## KIAA1549 (KIAA1549) in Macaca mulatta

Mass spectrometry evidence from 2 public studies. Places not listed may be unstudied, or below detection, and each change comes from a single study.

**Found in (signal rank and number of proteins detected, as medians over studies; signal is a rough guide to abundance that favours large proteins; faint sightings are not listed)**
  seminal plasma: #1100 of 1600 (1 study)
  frontal pole: #2700 of 6000 (1 study)
  hippocampus: #2800 of 5800 (1 study)
  supramarginal gyrus: #3300 of 6200 (1 study)
  superior temporal gyrus: #3800 of 6000 (1 study)